**Proteome of untreated Aspergillus brasiliensis CBS 101740 conidia (rows 1–190 of 952)**

Dormant asexual spores (conidia) of the mould Aspergillus brasiliensis were collected without any light treatment and their proteins identified by shotgun mass spectrometry. Conidia are metabolically quiescent and stress-resistant, carrying stocks of protective enzymes and the machinery needed to restart growth on germination. The spore-level measures are spectral counts, which tend to favour large proteins.

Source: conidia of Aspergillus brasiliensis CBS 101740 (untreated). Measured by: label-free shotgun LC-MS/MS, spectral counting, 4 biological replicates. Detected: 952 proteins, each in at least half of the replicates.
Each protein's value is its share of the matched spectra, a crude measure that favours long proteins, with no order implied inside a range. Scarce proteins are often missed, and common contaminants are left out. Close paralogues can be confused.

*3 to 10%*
gene,accession,protein_name
ASPBRDRAFT_162737,A0A1L9U5M6,Nephrocystin 3-like N-terminal domain-containing protein

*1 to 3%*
gene_name,protein_id,name
ASPBRDRAFT_119451,A0A1L9USW0,Uncharacterized protein
ASPBRDRAFT_127895,A0A1L9UH05,linoleate 8R-lipoxygenase
ASPBRDRAFT_130627,A0A1L9UD77,Catalase
ASPBRDRAFT_180763,A0A1L9UG37,Elongation factor 1-alpha
ASPBRDRAFT_204420,A0A1L9URA2,Cholesterol oxidase
ASPBRDRAFT_211648,A0A1L9U3L0,Nephrocystin 3-like N-terminal domain-containing protein
ASPBRDRAFT_400991,A0A1L9UWY7,Elongation factor 2
ASPBRDRAFT_49221,A0A1L9U396,Phosphatidylserine decarboxylase
ASPBRDRAFT_54786,A0A1L9UND1,Endoplasmic reticulum chaperone BIP

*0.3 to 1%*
symbol,accession,description
ASPBRDRAFT_113236,A0A1L9V0Q9,ATP citrate synthase
ASPBRDRAFT_113999,A0A1L9V0K1,ATP citrate synthase
ASPBRDRAFT_116396,A0A1L9UWP5,Pyruvate decarboxylase
ASPBRDRAFT_117870,A0A1L9UX45,Ubiquitin-like domain-containing protein
ASPBRDRAFT_121608,A0A1L9UQT3,Phosphoglycerate kinase
ASPBRDRAFT_124683,A0A1L9ULF2,Probable endonuclease LCL3
ASPBRDRAFT_127560,A0A1L9UI34,Pyruvate carboxylase
ASPBRDRAFT_129036,A0A1L9UGE4,Enolase
ASPBRDRAFT_130294,A0A1L9UDQ2,DUF6987 domain-containing protein
ASPBRDRAFT_131155,A0A1L9UCL1,Plasma membrane ATPase
ASPBRDRAFT_131464,A0A1L9UCE4,Histidine kinase/HSP90-like ATPase domain-containing protein
ASPBRDRAFT_132104,A0A1L9UBY3,Formate dehydrogenase
ASPBRDRAFT_132450,A0A1L9UBW1,Elongation factor 1-gamma
ASPBRDRAFT_137379,A0A1L9U589,Xylulose 5-phosphate/Fructose 6-phosphate phosphoketolase N-terminal domain-containing protein
ASPBRDRAFT_155391,A0A1L9UFR2,40S ribosomal protein S3
ASPBRDRAFT_164186,A0A1L9U3D3,Peptidase M20 dimerisation domain-containing protein
ASPBRDRAFT_173972,A0A1L9UNY7,Oxidoreductase molybdopterin-binding domain-containing protein
ASPBRDRAFT_191808,A0A1L9UV60,Uncharacterized protein
ASPBRDRAFT_193969,A0A1L9UUE7,Uncharacterized protein
ASPBRDRAFT_194025,A0A1L9UV02,Fatty acid synthase subunit beta
ASPBRDRAFT_194438,A0A1L9UPC5,Aldehyde dehydrogenase
ASPBRDRAFT_194499,A0A1L9UPI5,Transketolase
ASPBRDRAFT_196232,A0A1L9UKG1,Glyceraldehyde-3-phosphate dehydrogenase
ASPBRDRAFT_205359,A0A1L9UUG5,Fatty acid synthase subunit alpha
ASPBRDRAFT_210969,A0A1L9U6A5,Peptidase M24 domain-containing protein
ASPBRDRAFT_228390,A0A1L9UZR1,ATP synthase subunit beta
ASPBRDRAFT_29354,A0A1L9UKX1,ABC transporter domain-containing protein
ASPBRDRAFT_29489,A0A1L9ULJ6,Translation initiation factor 5A-like N-terminal domain-containing protein
ASPBRDRAFT_29814,A0A1L9UMT3,Pyruvate kinase
ASPBRDRAFT_31046,A0A1L9UI03,5-methyltetrahydropteroyltriglutamate--homocysteine S-methyltransferase
ASPBRDRAFT_33923,A0A1L9U790,aldehyde dehydrogenase (NAD(+))
ASPBRDRAFT_35995,A0A1L9UYS1,Catalase
ASPBRDRAFT_36029,A0A1L9UYQ0,Peroxisomal hydratase-dehydrogenase-epimerase
ASPBRDRAFT_36076,A0A1L9UZ32,Peptidase metallopeptidase domain-containing protein
ASPBRDRAFT_378472,A0A1L9UVV3,RNA helicase
ASPBRDRAFT_37954,A0A1L9UVB2,Glucose-6-phosphate 1-dehydrogenase
ASPBRDRAFT_39823,A0A1L9USF9,Uncharacterized protein
ASPBRDRAFT_40905,A0A1L9UNG2,"Aconitate hydratase, mitochondrial"
ASPBRDRAFT_42852,A0A1L9UIM5,Endoplasmic reticulum chaperone BIP
ASPBRDRAFT_43049,A0A1L9UJ47,ATP synthase subunit alpha
ASPBRDRAFT_43625,A0A1L9UKJ0,Rieske domain-containing protein
ASPBRDRAFT_43884,A0A1L9UH34,Acetyl-coenzyme A synthetase
ASPBRDRAFT_43970,A0A1L9UH99,"2-oxoglutarate dehydrogenase, mitochondrial"
ASPBRDRAFT_44222,A0A1L9UI06,MGS-like domain-containing protein
ASPBRDRAFT_45014,A0A1L9UGF9,Eisosome protein 1
ASPBRDRAFT_45633,A0A1L9UCB3,Alcohol dehydrogenase-like N-terminal domain-containing protein
ASPBRDRAFT_46355,A0A1L9UBU2,Malate synthase
ASPBRDRAFT_46489,A0A1L9UBY1,"Actin, gamma"
ASPBRDRAFT_50012,A0A1L9UZG1,aldehyde dehydrogenase (NAD(+))
ASPBRDRAFT_523937,A0A1L9UR08,Adenosylhomocysteinase
ASPBRDRAFT_58052,A0A1L9UAX2,alcohol dehydrogenase
ASPBRDRAFT_59151,A0A1L9U660,Cell division control protein 48
ASPBRDRAFT_59296,A0A1L9U5A7,Glutathione S-transferase omega-like 2
ASPBRDRAFT_59659,A0A1L9U4G0,UTP--glucose-1-phosphate uridylyltransferase
ASPBRDRAFT_61553,A0A1L9V2F2,LTD domain-containing protein
ASPBRDRAFT_671154,A0A1L9UPZ3,"Alpha-1,4 glucan phosphorylase"
ASPBRDRAFT_671211,A0A1L9UPN0,Uncharacterized protein
ASPBRDRAFT_673367,A0A1L9UMG1,Sphingolipid long chain base-responsive protein PIL1
ASPBRDRAFT_70964,A0A1L9V0W5,"6-phosphogluconate dehydrogenase, decarboxylating"
ASPBRDRAFT_75887,A0A1L9UI58,Clathrin heavy chain
katG,A0A1L9UU10,Catalase-peroxidase
NIP1,A0A1L9UYV2,Eukaryotic translation initiation factor 3 subunit C

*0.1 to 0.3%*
gene,accession,protein_name
ALA1,A0A1L9UII1,Alanine--tRNA ligase
ASPBRDRAFT_114670,A0A1L9V2S8,PCI domain-containing protein
ASPBRDRAFT_115517,A0A1L9UVH3,Alpha-mannosidase
ASPBRDRAFT_115671,A0A1L9UX01,Fructose-bisphosphate aldolase
ASPBRDRAFT_119992,A0A1L9UU64,Polyadenylate-binding protein
ASPBRDRAFT_120012,A0A1L9US54,Trehalase
ASPBRDRAFT_120598,A0A1L9UU18,60S acidic ribosomal protein P0
ASPBRDRAFT_121603,A0A1L9UNF0,RRM domain-containing protein
ASPBRDRAFT_122169,A0A1L9UQ07,Elongation factor Tu
ASPBRDRAFT_122179,A0A1L9UQP3,Obg-like ATPase 1
ASPBRDRAFT_122521,A0A1L9UR25,DUF6699 domain-containing protein
ASPBRDRAFT_125142,A0A1L9UJN0,Stress response protein ish1
ASPBRDRAFT_126574,A0A1L9UHI3,Cytochrome b5 heme-binding domain-containing protein
ASPBRDRAFT_126882,A0A1L9UHX0,60S ribosomal protein L11
ASPBRDRAFT_128498,A0A1L9UFP5,26S proteasome regulatory subunit RPN1
ASPBRDRAFT_129606,A0A1L9UDM2,Uncharacterized protein
ASPBRDRAFT_129965,A0A1L9UE91,ATP-dependent RNA helicase SUB2
ASPBRDRAFT_131030,A0A1L9UC52,"NADH-ubiquinone oxidoreductase 78 kDa subunit, mitochondrial"
ASPBRDRAFT_131188,A0A1L9UCM5,Carrier domain-containing protein
ASPBRDRAFT_133809,A0A1L9U9A2,Oleate hydratase
ASPBRDRAFT_134278,A0A1L9U9G4,Glucose-methanol-choline oxidoreductase N-terminal domain-containing protein
ASPBRDRAFT_136090,A0A1L9U6X5,FAD/NAD(P)-binding domain-containing protein
ASPBRDRAFT_137436,A0A1L9U4Y3,Uncharacterized protein
ASPBRDRAFT_137633,A0A1L9U4K3,RRM domain-containing protein
ASPBRDRAFT_144840,A0A1L9UX61,40S ribosomal protein S16
ASPBRDRAFT_147034,A0A1L9UST2,Uncharacterized protein
ASPBRDRAFT_162852,A0A1L9U648,Retinol dehydrogenase 12
ASPBRDRAFT_165825,A0A1L9UZT2,"1,4-alpha-glucan-branching enzyme"
ASPBRDRAFT_165916,A0A1L9UZR2,Triosephosphate isomerase
ASPBRDRAFT_166695,A0A1L9V113,Phosphoenolpyruvate carboxykinase (ATP)
ASPBRDRAFT_167625,A0A1L9V2E8,T6SS Phospholipase effector Tle1-like catalytic domain-containing protein
ASPBRDRAFT_168694,A0A1L9UVK0,26S proteasome regulatory subunit 7 homolog
ASPBRDRAFT_174976,A0A1L9UR43,D-xylose reductase
ASPBRDRAFT_175619,A0A1L9ULK4,Transaldolase
ASPBRDRAFT_176417,A0A1L9UMG6,Oxidoreductase
ASPBRDRAFT_179032,A0A1L9UH85,Uncharacterized protein
ASPBRDRAFT_191653,A0A1L9UUR7,Protein disulfide-isomerase
ASPBRDRAFT_192007,A0A1L9UVW2,Heme haloperoxidase family profile domain-containing protein
ASPBRDRAFT_192519,A0A1L9UXM0,Large ribosomal subunit protein uL3
ASPBRDRAFT_193785,A0A1L9UTP4,40S ribosomal protein S8
ASPBRDRAFT_195411,A0A1L9UMB4,Dihydrolipoyl dehydrogenase
ASPBRDRAFT_195651,A0A1L9UMR5,Glutamate synthase
ASPBRDRAFT_196184,A0A1L9UK38,Coatomer subunit alpha
ASPBRDRAFT_197368,A0A1L9UG76,Glucose-methanol-choline oxidoreductase N-terminal domain-containing protein
ASPBRDRAFT_197436,A0A1L9UGE7,14-3-3 domain-containing protein
ASPBRDRAFT_197903,A0A1L9UEW8,Multicopper oxidase
ASPBRDRAFT_198802,A0A1L9UC31,Ribosomal eL28/Mak16 domain-containing protein
ASPBRDRAFT_200201,A0A1L9U763,Leukotriene A(4) hydrolase
ASPBRDRAFT_200894,A0A1L9U4J5,Rieske domain-containing protein
ASPBRDRAFT_201675,A0A1L9U1N3,Uncharacterized protein
ASPBRDRAFT_208055,A0A1L9UF33,NmrA-like domain-containing protein
ASPBRDRAFT_208500,A0A1L9UDN4,Catalase core domain-containing protein
ASPBRDRAFT_24561,A0A1L9UYV3,Ribosomal protein L30 ferredoxin-like fold domain-containing protein
ASPBRDRAFT_25232,A0A1L9V0Y8,Sphingolipid long chain base-responsive protein LSP1
ASPBRDRAFT_25437,A0A1L9V1X6,Endoplasmic reticulum chaperone BIP
ASPBRDRAFT_256920,A0A1L9V2R8,Uncharacterized protein
ASPBRDRAFT_26418,A0A1L9UWD1,Band 7 domain-containing protein
ASPBRDRAFT_26569,A0A1L9UWS2,Phosphoglucomutase
ASPBRDRAFT_27974,A0A1L9UTF8,60S ribosomal protein L12
ASPBRDRAFT_28713,A0A1L9UPP6,Pyrimidine-specific carbamoyl phosphate synthase-aspartate carbamoyl transferase
ASPBRDRAFT_341015,A0A1L9U753,Uncharacterized protein
ASPBRDRAFT_36867,A0A1L9V152,Lysine--tRNA ligase
ASPBRDRAFT_37648,A0A1L9V3J1,Histone H2B
ASPBRDRAFT_38309,A0A1L9UWC2,Amine oxidase domain-containing protein
ASPBRDRAFT_38579,A0A1L9UWV4,40S ribosomal protein S7
ASPBRDRAFT_39048,A0A1L9UYA8,Protein transport protein SEC31
ASPBRDRAFT_40027,A0A1L9USV6,D-xylose reductase
ASPBRDRAFT_42030,A0A1L9UKU3,Acetyltransferase component of pyruvate dehydrogenase complex
ASPBRDRAFT_43079,A0A1L9UJ02,fumarate reductase (NADH)
ASPBRDRAFT_43188,A0A1L9UJF7,Glucose-6-phosphate isomerase
ASPBRDRAFT_43208,A0A1L9UJP5,AMP-dependent synthetase/ligase domain-containing protein
ASPBRDRAFT_43214,A0A1L9UJH7,"Iron-sulfur cluster biogenesis chaperone, mitochondrial"
ASPBRDRAFT_43425,A0A1L9UK25,Serine hydroxymethyltransferase
ASPBRDRAFT_442369,A0A1L9URA5,Clp R domain-containing protein
ASPBRDRAFT_44409,A0A1L9UIK4,Dipeptidyl peptidase 3
ASPBRDRAFT_44794,A0A1L9UFY7,ADP/ATP translocase
ASPBRDRAFT_45582,A0A1L9UCC8,Aminopeptidase
ASPBRDRAFT_45597,A0A1L9UC89,Citrate synthase
ASPBRDRAFT_45694,A0A1L9UCH5,HypA-like protein
ASPBRDRAFT_45745,A0A1L9UCZ0,Large ribosomal subunit protein uL4
ASPBRDRAFT_46084,A0A1L9UB81,L-xylulose reductase
ASPBRDRAFT_46120,A0A1L9UAY6,Glutamate decarboxylase
ASPBRDRAFT_46323,A0A1L9UBH9,Argininosuccinate synthase
ASPBRDRAFT_47855,A0A1L9U6L5,Heat shock protein 60
ASPBRDRAFT_48891,A0A1L9U4I9,UDP-N-acetylglucosamine diphosphorylase
ASPBRDRAFT_496933,A0A1L9UNV7,Protein transport protein SEC24
ASPBRDRAFT_506980,A0A1L9UP61,Pentafunctional AROM polypeptide
ASPBRDRAFT_51000,A0A1L9V2R0,40S ribosomal protein S4
ASPBRDRAFT_51188,A0A1L9UUL6,NAD-specific glutamate dehydrogenase
ASPBRDRAFT_51804,A0A1L9UWQ5,Hyaluronan/mRNA-binding protein domain-containing protein
ASPBRDRAFT_51863,A0A1L9UWZ5,Coatomer subunit beta'
ASPBRDRAFT_52481,A0A1L9URW4,mitochondrial processing peptidase
ASPBRDRAFT_52813,A0A1L9UTF4,Uncharacterized protein
ASPBRDRAFT_54188,A0A1L9UL03,Peptidase M3A/M3B catalytic domain-containing protein
ASPBRDRAFT_54744,A0A1L9UMV6,Pyruvate dehydrogenase E1 component subunit alpha
ASPBRDRAFT_55767,A0A1L9UHS6,Aminopeptidase
ASPBRDRAFT_56481,A0A1L9UGB0,Importin N-terminal domain-containing protein
ASPBRDRAFT_56657,A0A1L9UDZ1,FAD/NAD(P)-binding domain-containing protein
ASPBRDRAFT_58280,A0A1L9U9F6,ATP-dependent 6-phosphofructokinase
ASPBRDRAFT_59044,A0A1L9U7G7,Fimbrin
ASPBRDRAFT_605661,A0A1L9UHK3,26S proteasome regulatory subunit RPN2
ASPBRDRAFT_61705,A0A1L9V320,Cytoskeleton assembly control protein Sla2
ASPBRDRAFT_64244,A0A1L9UPB4,Histone H4
ASPBRDRAFT_64478,A0A1L9UQ94,60S ribosomal protein L6
ASPBRDRAFT_65600,A0A1L9UJP0,Eukaryotic translation initiation factor 3 subunit L
ASPBRDRAFT_656341,A0A1L9V2I8,Nucleoside phosphorylase domain-containing protein
ASPBRDRAFT_66469,A0A1L9UFA3,Isochorismatase-like domain-containing protein
ASPBRDRAFT_666359,A0A1L9U340,Acetoacetate decarboxylase
ASPBRDRAFT_675270,A0A1L9UKX2,PNPLA domain-containing protein
ASPBRDRAFT_67945,A0A1L9UC22,malate dehydrogenase
ASPBRDRAFT_71746,A0A1L9UVK9,"Succinate dehydrogenase [ubiquinone] flavoprotein subunit, mitochondrial"
ASPBRDRAFT_72679,A0A1L9URM4,40S ribosomal protein S22
ASPBRDRAFT_72734,A0A1L9URN2,Small ribosomal subunit protein uS7 domain-containing protein
ASPBRDRAFT_77492,A0A1L9UC97,Transcriptional repressor Tup1 N-terminal domain-containing protein
ASPBRDRAFT_78115,A0A1L9U876,Uncharacterized protein
ASPBRDRAFT_78793,A0A1L9U588,Sulfite reductase
PRT1,A0A1L9UT52,Eukaryotic translation initiation factor 3 subunit B
RPS0,A0A1L9UW38,Small ribosomal subunit protein uS2

Antioxidant enzymes are prominent, with two catalases and a catalase-peroxidase among the top entries, as expected for dormant spores primed against oxidative stress. Translation elongation factors, the ER chaperone BiP, glycolytic enzymes and fatty acid synthase subunits are also well represented. Several large uncharacterized or NACHT-type domain proteins rank high, partly because spectral counting favours long proteins.